Fxyd5 – FXYD domain-containing ion transport regulator 5, Mus musculus [P97808]

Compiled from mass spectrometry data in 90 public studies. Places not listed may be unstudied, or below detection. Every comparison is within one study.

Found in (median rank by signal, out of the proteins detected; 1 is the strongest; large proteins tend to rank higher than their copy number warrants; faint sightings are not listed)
  J774A.1 cells	no. 980 of 5900 (1 study)
  liver-recruited macrophages	no. 1000 of 4600 (1 study)
  mast cells	no. 1300 of 6600 (1 study)
  Ba/F3 cells	no. 1200 of 4900 (1 study)
  immortalized macrophages	no. 890 of 1900 (1 study)
  RAW264.7 cells	no. 1600 of 4900 (5 studies, 1200 to 3200)
  peritoneal macrophages	no. 2200 of 6800 (1 study)
  Hoxb8-derived neutrophils	no. 1700 of 3900 (1 study)
  IMG microglial cells	no. 2400 of 7700 (2 studies, 1700 to 3100)
  bone marrow monocytes	no. 1800 of 4100 (1 study)
  synovial fluid cells	no. 1700 of 3100 (1 study)
  T cells	no. 2700 of 7400 (1 study)
  γδT17 cells	no. 2400 of 6100 (1 study)
  blood basophils	no. 1900 of 3700 (1 study)
  RAW264.7 cells (Mus musculus with Streptococcus suis)	no. 1700 of 2800 (1 study)
  bone marrow inflammatory monocytes	no. 2700 of 6700 (1 study)
  cytotoxic T cells	no. 3000 of 6600 (5 studies, 2600 to 3800)
  peritoneal exudate cells	no. 2500 of 4700 (1 study)
  BMA3.1A7 cells	no. 2700 of 5500 (1 study)
  CD8+ T cells	no. 3000 of 6500 (10 studies, middle half 2500 to 3500)
  bone marrow neutrophils	no. 2300 of 3700 (2 studies)
  bone marrow-derived macrophages	no. 3000 of 6100 (7 studies, 820 to 3800)
  peritoneal mast cells	no. 2700 of 4700 (1 study)
  BV-2 cells	no. 3200 of 6200 (3 studies, 2500 to 3500)
  pelvis	no. 3200 of 6100 (1 study)
  splenic red pulp macrophages	no. 3300 of 6400 (1 study)
  lung neutrophils	no. 2500 of 3800 (1 study)
  immortalized bone marrow-derived macrophages	no. 3100 of 5700 (2 studies, 3000 to 3300)
  Hoxb8 progenitor cells	no. 2900 of 4800 (1 study)
  cultured microglia	no. 3500 of 7000 (1 study)
  blood myeloid cells	no. 3300 of 6000 (1 study)
  brain endothelial cells	no. 2900 of 4300 (3 studies, 1400 to 3300)
  femur	no. 3500 of 6200 (1 study)
  kidney glomerulus	no. 4200 of 8800 (1 study)
  spleen	no. 4400 of 8700 (2 studies, 3800 to 5100)
  CD4+ T cells	no. 4000 of 7100 (5 studies, 3000 to 4800)
  spinal cord macrophages	no. 4400 of 8400 (1 study)
  lung fibroblasts	no. 4100 of 7100 (1 study)
  NIH-3T3 cells	no. 4100 of 6800 (1 study)
  forearm bone	no. 4000 of 6400 (1 study)
  Th2 cells	no. 4300 of 7200 (2 studies, 4100 to 4400)
  hematopoietic progenitor cells	no. 4200 of 6600 (1 study)
  MutuDC cells	no. 4200 of 6400 (1 study)
  lung	no. 5000 of 8800 (2 studies, 3700 to 6200)
  embryonic fibroblasts	no. 4800 of 7700 (5 studies, 3300 to 5100)
  lymph node T cells	no. 4700 of 7000 (1 study)
  hepatoma cells	no. 5300 of 8600 (1 study)
  gonadal white adipocytes	no. 5200 of 7600 (1 study)
  colon	no. 6300 of 9400 (2 studies, 5900 to 6700)

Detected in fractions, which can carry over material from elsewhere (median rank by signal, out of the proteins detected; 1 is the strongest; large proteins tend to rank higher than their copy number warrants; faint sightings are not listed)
  M1 myeloid leukemia cells, cell surface	no. 21 of 800 (1 study)
  induced regulatory T cells, cell surface	no. 260 of 2400 (1 study)
  bone marrow, membranes	no. 1700 of 8500 (1 study)

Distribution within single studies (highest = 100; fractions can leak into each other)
  BV-2 cells 100, cultured microglia 69
  fractions of 4T1 cells: motile vesicles 100, 2800 g pellet 75, blebbisomes 52, large extracellular vesicles 43, down to small extracellular vesicles 29

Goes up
  LPS + IL-4 stimulation vs naive, in primary B cells from mouse lymph nodes, activated in culture: 5.4-fold (n=3)
  activated vs naive, in primary B cells from mouse lymph nodes: 2.7-fold (n=3)
  CD3/CD28 activation for 48 h vs non-stimulated, empty vector, in primary CD4+ T cells from mice transduced with an empty vector: 1.7-fold (n=4)
  day 4 neutrophils vs day 0 progenitors, control cells, in neutrophils differentiated from mouse Hoxb8 cells for 4 days vs mouse Hoxb8 cell-derived progenitors, before differentiation: 2.8-fold (n=3)
  LPS (6 h) vs untreated, in immortalized mouse macrophages (wild type): 2.2-fold (n=3)
  450 mOsm/l medium vs 350 mOsm/l control, both at 37 °C, in quiescent primary lung fibroblasts from mice, grown to confluence in culture: 1.3-fold (n=2)
  cerulein-induced acute pancreatitis vs sham, in pancreas of mice: quantified only in AP (n=6)
  Pkp2 conditional knockout vs control, in right ventricle of mice: 2.1-fold (n=5)
  4 weeks vs 1 week of age, in spleen of C57BL/6J mice: quantified only in 4 weeks (n=10)

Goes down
  anti-CD40 (40 h) vs naive, in B cells purified from lymph nodes of adult C57BL/6 mice: 3.3-fold (n=3)
  anti-IgM (40 h) vs naive, in B cells purified from lymph nodes of adult C57BL/6 mice: 8.4-fold (n=3)
  anti-IgM + anti-CD40 (40 h) vs naive, in B cells purified from lymph nodes of adult C57BL/6 mice: 9.6-fold (n=3)
  cycloheximide vs none, during 4.5 h anti-CD3 restimulation, wild type, in in vitro activated cytotoxic T lymphocytes from mouse, maintained in IL-2: 1.8-fold (n=4)
  doxycycline (4.5 h) vs untreated, both IL-2 maintained without restimulation, in mouse cytotoxic T lymphocytes (CD8+ effector T cells) expanded in culture: 2-fold (n=4)
  doxycycline (4.5 h) vs untreated, both restimulated with anti-CD3, in mouse cytotoxic T lymphocytes (CD8+ effector T cells) expanded in culture: 1.8-fold (n=4)
  LPS (24 h) vs untreated, in wild type cells, in immortalized adult-derived mouse microglial (IMG) cells: 1.7-fold (n=3)
  interleukin-4 (24 h) vs untreated, in Kdm5b knockout cells, in immortalized adult-derived mouse microglial (IMG) cells: 1.9-fold (n=3)
  LPS (24 h) vs untreated, in Kdm5b knockout cells, in immortalized adult-derived mouse microglial (IMG) cells: 1.7-fold (n=3)
  Ndufs4 knockout vs non-targeting control, in allograft tumors of mouse melanoma cells grown in C57BL/6 mice: 1.8-fold (n=4)
  CpG vs mock, in MutuDC dendritic cell line from mouse: 2.3-fold (n=3)
  heat stress vs control, in mouse RAW264.7 macrophage cells: 1.7-fold (n=3)
  IRE1 knockout vs wild type, in murine T cells: 2.1-fold (n=3)

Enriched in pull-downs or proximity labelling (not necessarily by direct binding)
  hydroxylamine-treated vs no-hydroxylamine control, LPS-stimulated cells, in acyl-biotin exchange pull-downs from immortalized mouse bone marrow-derived macrophages: quantified only in LPS HA+ (n=3)

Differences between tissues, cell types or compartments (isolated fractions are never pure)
  MoVes vs small EVs, in extracellular vesicles from mouse 4T1 breast cancer cells: 3.9-fold higher (n=3)
  MoVes vs large EVs, in extracellular vesicles from mouse 4T1 breast cancer cells: 2-fold higher (n=3)
  CD11b-high vs CD11b-low precursors, both from control mice, in Mus musculus bone marrow monocytes: 1.5-fold higher (n=4)
  TIS vs parental cell lysate, in Mus musculus T-cell blasts: quantified only in CD4 TIS (n=3)
  exosomes vs parental cell lysate, in Mus musculus T-cell blasts: quantified only in CD4 exosomes (n=3)
  TIS vs parental cell lysate, in Mus musculus T-cell blasts: quantified only in CD8 TIS (n=3)
  exosomes vs parental cell lysate, in Mus musculus T-cell blasts: quantified only in CD8 exosomes (n=3)

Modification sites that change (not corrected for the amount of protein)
  T75 O-GalNAc glycosylation (P97808): Galnt3 knockout vs wild type, in submandibular gland of six-month-old male mice: 1.4-fold lower (n=2)